Kdsr – 3-ketodihydrosphingosine reductase in Mus musculus

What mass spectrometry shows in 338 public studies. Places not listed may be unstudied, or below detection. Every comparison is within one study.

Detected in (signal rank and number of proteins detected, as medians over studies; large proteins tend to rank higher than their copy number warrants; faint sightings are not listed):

• gonadal white adipose tissue | rank 330 of 1000 (1 study)
• peritoneal mast cells | rank 730 of 4700 (1 study)
• subcutaneous adipose tissue | rank 1100 of 8700 (1 study)
• visceral adipose tissue | rank 1200 of 8700 (1 study)
• epididymal white adipose tissue | rank 950 of 4800 (5 studies, 830 to 2300)
• gonadal adipose tissue | rank 1200 of 6400 (1 study)
• gonadal white adipocytes | rank 1300 of 7600 (1 study)
• thoracic aorta | rank 1400 of 7900 (1 study)
• superior mesenteric artery | rank 870 of 2400 (1 study)
• lymph node fibroblastic reticular cells | rank 980 of 2800 (1 study)
• sperm | rank 1300 of 4200 (3 studies, 1100 to 1400)
• subcutaneous white adipose tissue | rank 1500 of 6100 (3 studies, 1400 to 2600)
• liver-recruited macrophages | rank 1300 of 4600 (1 study)
• nucleus pulposus | rank 1400 of 4300 (1 study)
• forebrain | rank 1800 of 7600 (1 study)
• GT1-7 cells | rank 1400 of 4200 (1 study)
• lung adenocarcinoma cells | rank 1600 of 5500 (1 study)
• pancreas | rank 2000 of 7400 (2 studies, 1900 to 2000)
• hematopoietic progenitor cells | rank 1900 of 6600 (1 study)
• 3T3-L1 adipocytes | rank 1100 of 2200 (1 study)
• aortic root | rank 1100 of 2400 (1 study)
• tenocytes | rank 1800 of 6200 (1 study)
• spinal cord | rank 1700 of 5400 (2 studies, 1200 to 2300)
• AML12 cells | rank 1800 of 5600 (2 studies, 1200 to 2400)
• brain endothelial cells | rank 1800 of 5500 (3 studies, 1700 to 2500)
• Y1 cells | rank 1400 of 3400 (1 study)
• induced regulatory T cells | rank 1600 of 3800 (1 study)
• paw skin | rank 2100 of 6900 (2 studies, 2000 to 2200)
• gastric epithelial cells | rank 1700 of 4400 (1 study)
• lung | rank 2000 of 6000 (14 studies, middle half 1400 to 2700)
• IMG microglial cells | rank 2400 of 7700 (2 studies, 2000 to 2700)
• glomerulus | rank 2200 of 6300 (3 studies, 2000 to 2200)
• MII oocytes | rank 2000 of 5200 (2 studies, 1900 to 2100)
• skin fibroblasts | rank 2000 of 5400 (1 study)
• jejunum | rank 2000 of 5400 (3 studies, 2000 to 4100)
• KP-1 cells | rank 1700 of 3600 (1 study)
• small intestine | rank 2200 of 6000 (2 studies, 2000 to 2400)
• prostate | rank 1600 of 3100 (2 studies, 1300 to 1900)
• dorsal root ganglion | rank 2500 of 7900 (3 studies, 1100 to 2500)
• peritoneal macrophages | rank 2300 of 6800 (1 study)
• glomerular endothelial cells | rank 1800 of 4000 (1 study)
• neural retina | rank 2300 of 6200 (2 studies, 1400 to 3200)
• colon epithelial cells | rank 2400 of 6800 (3 studies, 2300 to 3800)
• kidney glomerulus | rank 2800 of 8800 (1 study)
• hepatocytes | rank 2500 of 7100 (2 studies, 2200 to 2800)
• pulmonary artery smooth muscle cells | rank 1400 of 2200 (1 study)
• astrocytes | rank 2500 of 6800 (2 studies, 2100 to 2800)
• adipose tissue | rank 2400 of 6500 (1 study)
• embryonic fibroblasts | rank 2500 of 6400 (17 studies, middle half 1900 to 3200)
• cultured microglia | rank 2600 of 7000 (1 study)
• tendon | rank 1900 of 3600 (1 study)
• sciatic nerve | rank 2600 of 6700 (4 studies, 1800 to 3200)
• podocytes | rank 2300 of 5500 (2 studies, 2100 to 2500)
• cancer-associated fibroblasts | rank 2400 of 5500 (1 study)
• calvarial osteoblasts | rank 2200 of 4800 (1 study)
• glomeruli | rank 3200 of 9700 (1 study)
• lens | rank 1800 of 3200 (1 study)
• late 1-cell embryo | rank 2400 of 5200 (2 studies, 2200 to 2600)
• small intestine epithelium | rank 2200 of 4200 (2 studies, 1600 to 2700)
• C2C12 cells | rank 2600 of 6100 (2 studies, 2200 to 3000)
• peritoneal exudate cells | rank 2300 of 4700 (1 study)
• brown adipose tissue | rank 2400 of 5000 (8 studies, middle half 1800 to 2400)
• retina | rank 2400 of 4800 (7 studies, 1500 to 3100)
• pancreatic cancer cells | rank 2900 of 7100 (1 study)
• cortical astrocytes | rank 2800 of 6500 (1 study)
• stomach | rank 3000 of 7700 (3 studies, 2000 to 3500)
• splenic red pulp macrophages | rank 2800 of 6400 (1 study)
• intestine | rank 3000 of 7600 (3 studies, 1600 to 5300)
• ovary | rank 3100 of 7900 (1 study)
• intestinal epithelial cells | rank 3000 of 7300 (1 study)
• liver endothelial cells | rank 2300 of 4100 (1 study)
• lung neutrophils | rank 2200 of 3800 (1 study)
• cortico-hippocampal neurons | rank 2200 of 3800 (1 study)
• aorta | rank 2400 of 4400 (3 studies, 2400 to 3200)
• primary myoblasts | rank 2800 of 6000 (1 study)
• Paneth cells (Mus musculus with Salmonella enterica) | rank 2500 of 4600 (1 study)
• Paneth cells | rank 2500 of 4600 (1 study)
• alveolar type 2 cells | rank 2200 of 3700 (1 study)
• cortex | rank 3000 of 6700 (1 study)
• reprogrammed hepatocytes | rank 2300 of 3800 (1 study)
• mixed forebrain culture | rank 2200 of 3300 (1 study)
• oocytes | rank 2300 of 3900 (3 studies, 1900 to 3200)
• NCU10K cells | rank 2300 of 3600 (1 study)
• testis | rank 3300 of 7800 (4 studies, 2800 to 3800)
• bone marrow neutrophils | rank 2400 of 4000 (3 studies, 2200 to 2800)
• bEnd.3 cells | rank 2800 of 5300 (2 studies, 2600 to 3000)
• striatum | rank 3200 of 7200 (4 studies, 2600 to 3700)
• colon epithelium (Mus musculus with Citrobacter rodentium) | rank 3100 of 6300 (1 study)
• N9 microglia | rank 3100 of 6300 (1 study)
• microglia | rank 3100 of 6500 (6 studies, 1500 to 4800)
• thalamus | rank 3700 of 8800 (1 study)
• submandibular gland | rank 2400 of 3900 (1 study)
• full-grown oocytes | rank 2300 of 3400 (1 study)
• small cell lung cancer cells | rank 3000 of 5700 (1 study)
• Hepa 1-6 cells | rank 3100 of 6100 (2 studies, 2600 to 3700)
• intestinal organoids | rank 2900 of 5300 (2 studies, 2600 to 3300)
• KPK cells | rank 2400 of 3700 (1 study)
• sublingual gland | rank 2500 of 3900 (1 study)
• large intestine | rank 3400 of 7300 (1 study)
• kidney | rank 3100 of 6000 (13 studies, middle half 2900 to 3800)
• spleen | rank 3500 of 7500 (7 studies, 2200 to 5100)
• hypothalamus | rank 3400 of 7100 (2 studies, 2000 to 4900)
• B cells | rank 3400 of 6800 (2 studies, 3100 to 3700)
• colon | rank 4000 of 9400 (2 studies, 3400 to 4600)
• Ba/F3 cells | rank 3000 of 5300 (2 studies, 2300 to 3800)
• NIH-3T3 cells | rank 3300 of 6200 (4 studies, 3100 to 4700)
• spinal cord macrophages | rank 3800 of 8400 (1 study)
• cerebellum | rank 3400 of 6600 (5 studies, 3000 to 3900)
• Th2 cells | rank 3600 of 7200 (1 study)
• heart left ventricle | rank 3000 of 5100 (2 studies, 2800 to 3300)
• BV-2 cells | rank 3600 of 7100 (2 studies)
• hippocampus | rank 3400 of 6300 (14 studies, middle half 3000 to 4100)
• liver | rank 3300 of 5900 (39 studies, middle half 2700 to 3600)
• cerebral cortex | rank 3600 of 7000 (5 studies, 3500 to 3600)
• lung fibroblasts | rank 3700 of 7100 (1 study)
• LLC cells | rank 3200 of 5500 (1 study)
• marginal zone B cells | rank 3100 of 4900 (1 study)
• splenic marginal zone B cells | rank 3100 of 4900 (1 study)
• fibroblasts | rank 3900 of 7900 (1 study)
• liver sinusoidal endothelial cells | rank 3600 of 6500 (1 study)
• prefrontal cortex | rank 3500 of 6300 (2 studies, 3000 to 4100)
• hippocampal neurons | rank 3800 of 7300 (2 studies, 3100 to 4600)
• colon (Mus musculus with Citrobacter rodentium) | rank 3100 of 4700 (1 study)
• brain | rank 3700 of 6900 (17 studies, middle half 3000 to 4100)
• nucleus accumbens | rank 3300 of 5400 (1 study)
• mini-oocytes | rank 3600 of 6000 (1 study)
• embryonic stem cells | rank 3400 of 5500 (18 studies, middle half 2900 to 3700)
• corpus callosum | rank 3100 of 4500 (1 study)
• CD4+ T cells | rank 3800 of 6600 (6 studies, 1100 to 4800)
• T cells | rank 4000 of 7400 (1 study)
• mIMCD-3 cells | rank 3200 of 4700 (1 study)
• lung tumor | rank 3500 of 5500 (1 study)
• thymus | rank 4200 of 7900 (2 studies, 3300 to 5100)
• MH22a cells | rank 3700 of 6300 (1 study)
• pancreatic islets | rank 3900 of 7000 (2 studies, 3000 to 4900)
• pancreatic cancer organoids | rank 3400 of 5100 (1 study)
• pericytes | rank 3400 of 5000 (1 study)
• cortical neurons | rank 3700 of 6000 (1 study)
• lymph node T cells | rank 4100 of 7000 (1 study)
• mast cells | rank 3900 of 6600 (1 study)
• γδT17 cells | rank 3800 of 6100 (1 study)
• CD8+ T cells | rank 4100 of 6900 (6 studies, 2700 to 4700)
• blood myeloid cells | rank 3800 of 6000 (1 study)
• cardiomyocytes | rank 3700 of 5500 (1 study)
• ileum | rank 3900 of 6100 (1 study)
• blood progenitor cells | rank 4600 of 8300 (1 study)
• neural stem cells | rank 4100 of 6500 (2 studies, 2100 to 6000)
• RAW264.7 cells | rank 4000 of 6200 (1 study)
• muscle stem cells | rank 3900 of 5900 (2 studies, 3200 to 4700)
• ML-1 cells | rank 4300 of 7000 (1 study)
• distal colon | rank 4000 of 6000 (1 study)
• mammary xenograft tumor (Homo sapiens with Mus musculus) | rank 4700 of 8100 (1 study)
• immortalized bone marrow-derived macrophages | rank 4200 of 6300 (1 study)
• cardiac outflow tract | rank 4200 of 6200 (1 study)
• bone marrow-derived macrophages | rank 4200 of 6400 (4 studies, 3600 to 4700)
• CGR8 cells | rank 4200 of 6000 (1 study)
• NSC-34 cells | rank 4400 of 6300 (1 study)
• kidney tubules | rank 4500 of 6600 (1 study)
• bone marrow | rank 4900 of 7600 (2 studies, 4200 to 5500)
• cytotoxic T cells | rank 4600 of 6800 (2 studies, 4500 to 4700)
• primary neurons | rank 5400 of 9200 (1 study)

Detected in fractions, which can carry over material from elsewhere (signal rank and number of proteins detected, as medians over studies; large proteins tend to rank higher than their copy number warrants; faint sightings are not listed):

• adipocytes, extracellular vesicles | rank 180 of 1800 (1 study)
• small intestinal epithelial cells, membranes | rank 670 of 6400 (1 study)
• brain microvessels, microvascular fragments | rank 1200 of 9100 (1 study)
• lung, extracellular vesicles | rank 670 of 2600 (1 study)
• iKras PDAC cells, RNA-bound proteins (OOPS interface) | rank 700 of 2600 (1 study)
• brown adipose tissue, mitochondria | rank 980 of 4300 (1 study)
• GT1-7 cells, light organelle pellet | rank 890 of 3500 (1 study)
• GT1-7 cells, mitochondria | rank 930 of 3400 (1 study)
• embryonic fibroblasts, membranes | rank 1000 of 3700 (1 study)
• bone marrow, membranes | rank 1700 of 8500 (1 study)
• mesothelial cells, membranes | rank 1600 of 6000 (1 study)
• gonadal white adipocytes, culture medium | rank 1700 of 6900 (1 study)

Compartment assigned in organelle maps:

• endoplasmic reticulum and golgi apparatus | E14TG2a cells
• endoplasmic reticulum | cortical neurons

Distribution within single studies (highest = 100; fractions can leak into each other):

• lung 100, spleen 26
• MII oocytes 100, late 1-cell embryo 70, late 2-cell embryo 26
• MII oocytes 100, late 1-cell embryo 78, blastocyst 71, late 2-cell embryo 53, down to morula 36
• cultured microglia 100, microglia 84, BV-2 cells 49
• gonadal adipose tissue 100, subcutaneous white adipose tissue 85, stomach 47, lung 46, down to bone marrow 18
• fractions of 4T1 cells: 2800 g pellet 100, blebbisomes 87, motile vesicles 85, large extracellular vesicles 53, down to small extracellular vesicles 13

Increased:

• rapamycin vs no rapamycin, both with anti-IgM + anti-CD40 + IL-4 [primary B cells from mouse lymph nodes, activated in culture]: 2.7x (n=3)
• MYCi361 vs untreated, both activated [primary B cells from mouse lymph nodes]: 1.7x (n=3)
• Emc3 knockout vs floxed control [brown adipose tissue of mice]: 1.7x (n=3)
• Ant2 knockout vs wild type [CD8 T cells from spleen of mice]: quantified only in Ant2 knockout (n=5)
• CYLD-deficient vs wild-type, day 3 of reprogramming [mouse embryonic fibroblasts and early iPSC colonies during reprogramming with Yamanaka factors]: 1.8x (n=3)
• 72 h of epiblast-like cell induction vs untreated [mouse embryonic stem cells (E14TG2a) differentiated towards epiblast-like cells]: 1.6x (n=4)
• 50 nM rapamycin (40 h) vs DMSO in control cells [mouse EPP2 pancreatic cancer cells with doxycycline-induced Cas9]: 2.1x (n=5)
• Ctu1 knockout vs control, both with 50 nM rapamycin [mouse EPP2 pancreatic cancer cells with doxycycline-induced Cas9]: 1.5x (n=5)
• Elp3 knockout vs control, both with 50 nM rapamycin [mouse EPP2 pancreatic cancer cells with doxycycline-induced Cas9]: 1.8x (n=5)
• 50 nM rapamycin (40 h) vs DMSO in Ctu1 knockout cells [mouse EPP2 pancreatic cancer cells with doxycycline-induced Cas9]: 2.7x (n=5)
• 50 nM rapamycin (40 h) vs DMSO in Elp3 knockout cells [mouse EPP2 pancreatic cancer cells with doxycycline-induced Cas9]: 2.6x (n=5)
• 4-OHT-induced Cdk8 deletion (Cdk8/19 knockout) vs ethanol vehicle [small intestinal organoids from VillinCreER T2 Cdk8 flox/flox Cdk19 knockout mice]: 1.6x (n=3)
• lanifibranor (30 mg/kg, 21 days) vs vehicle [liver of female Lal-/- (lysosomal acid lipase-deficient) mice]: 1.9x (n=4)
• hepatocyte-specific Atg7 knockout vs control [cytoplasmic fraction of livers from 3-month-old C57BL/6 mice]: 2.5x
• hepatocyte Atg7 knockout with p62 S351A vs control [cytoplasmic fraction of livers from 3-month-old C57BL/6 mice]: 2.5x
• hepatocyte Atg7 knockout with p62 T352A vs control [cytoplasmic fraction of livers from 3-month-old C57BL/6 mice]: 2.2x
• fast food-mimicking diet vs low-fat diet, both at 22 °C for 24 weeks [liver of adult male mice]: 1.5x (n=6)
• 4F mini-oocytes (day 21) vs in vivo fully grown oocytes [oocyte-like cells (mini-oocytes) induced in culture from mouse embryonic stem cells vs fully grown oocytes collected from ovaries of mice]: 2x (n=3)
• valinomycin with oleic acid vs valinomycin alone [mouse NIH-3T3 fibroblasts]: quantified only in Valinomycin + oleic acid (n=3)
• Pkp2 conditional knockout vs control [right ventricle of mice]: 1.7x (n=5)
• fluvastatin pre-treatment vs none, both LPS + IL-4 in cholesterol-free medium [splenic B cells from adult C57BL/6J mice]: 2.1x (n=4)

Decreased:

• obese vs lean mice, ultracentrifugation-isolated AdEVs [adipocyte-derived extracellular vesicles from epididymal white adipose tissue of male C57BL/6J mice, isolated by ultracentrifugation]: 1.7x (n=4)
• LPS + IL-4 stimulation vs naive [primary B cells from mouse lymph nodes, activated in culture]: 1.6x (n=3)
• TLR9 ligand added vs none, in wild-type B cells stimulated with anti-IgM and anti-CD40 [splenic CD23+ B cells from mice, purified and stimulated in vitro]: 1.3x (n=4)
• anti-CD40 + IL-4 (40 h) vs naive [B cells purified from lymph nodes of adult C57BL/6 mice]: 2.2x (n=3)
• anti-IgM (40 h) vs naive [B cells purified from lymph nodes of adult C57BL/6 mice]: 1.8x (n=3)
• anti-IgM + anti-CD40 (40 h) vs naive [B cells purified from lymph nodes of adult C57BL/6 mice]: 2.4x (n=3)
• anti-IgM + anti-CD40 + IL-4 (40 h) vs naive [B cells purified from lymph nodes of adult C57BL/6 mice]: 2.5x (n=3)
• anti-IgM + IL-4 (40 h) vs naive [B cells purified from lymph nodes of adult C57BL/6 mice]: 2.5x (n=3)
• CD3/CD28 stimulation for 48 h vs not stimulated, Foxk1 knockout [CD8+ T cells from wild-type mice]: 1.8x (n=4)
• wild-type C. rodentium-attached cells (6 dpi) vs uninfected [EpCAM+ colonic epithelial cells sorted from distal colon of C57BL/6 mice]: 1.6x (n=3)
• day 3 vs day 0 of reprogramming, wild-type [mouse embryonic fibroblasts and early iPSC colonies during reprogramming with Yamanaka factors]: 1.7x (n=3)
• day 3 vs day 0 of reprogramming, CYLD-deficient [mouse embryonic fibroblasts and early iPSC colonies during reprogramming with Yamanaka factors]: 1.5x (n=3)
• medium from Atg7 knockout adipocytes vs medium from wild type adipocytes, both on high-fat diet [medium conditioned for 24 h by gonadal white adipose tissue adipocytes from high-fat-diet-fed mice]: 2.3x (n=4)
• LPS (24 h) vs untreated, in wild type cells [immortalized adult-derived mouse microglial (IMG) cells]: 2.2x (n=3)
• LPS (24 h) vs untreated, in Kdm5b knockout cells [immortalized adult-derived mouse microglial (IMG) cells]: 2.3x (n=3)
• smooth muscle-specific LRP1 knockout vs wild type [superior mesenteric artery of 14-week-old mice]: 2.2x (n=4)
• high-fat diet vs control diet [visceral white adipose tissue of adult male C57BL/6 mice]: 1.7x (n=6)
• high-fat diet in low responders vs control diet [visceral white adipose tissue of adult male C57BL/6 mice]: 1.9x (n=6)

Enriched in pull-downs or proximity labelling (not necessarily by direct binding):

• astrocyte TurboID endfoot pull-down vs tdTomato control pull-down, both PBS-injected [streptavidin pull-downs of biotinylated proteins from isolated cortical blood vessels of adult mice with astrocyte-specific AAV expression]: quantified only in TurboID PBS (n=3)
• astrocyte TurboID endfoot pull-down vs tdTomato control pull-down, both LPS-injected [streptavidin pull-downs of biotinylated proteins from isolated cortical blood vessels of adult mice with astrocyte-specific AAV expression]: quantified only in TurboID LPS (n=3)
• FZD4-BioID pull-down vs GFP-BioID pull-down [streptavidin pull-downs of V5-FZD4-BioID from mouse bEnd.3 brain endothelial cells vs streptavidin pull-downs of GFP-BioID from mouse bEnd.3 brain endothelial cells]: 4.9x (n=2)

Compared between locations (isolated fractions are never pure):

• MoVes vs small EVs [extracellular vesicles from mouse 4T1 breast cancer cells]: 4.9x higher (n=3)
• brain capillary fraction vs whole brain lysate [Mus musculus]: 2.8x higher (n=4)
• isolated brain endothelial cells vs full brain tissue [Mus musculus]: 2.3x higher (n=4)
• lung vs kidney [Mus musculus]: quantified only in lung (n=3)
• lung vs liver, ZT7 [Mus musculus nuclear extract]: 4.5x higher (n=3)
• mesangial cells vs endothelial cells [Mus musculus]: 2.4x lower (n=5)
• sorted mast cells vs total peritoneal exudate cells [Mus musculus]: 7.9x higher (n=6)
• outer nuclear layer vs photoreceptor segments, in control mice [Mus musculus]: 1.8x higher (n=6)
• thymus vs spleen [Mus musculus]: quantified only in spleen (n=3)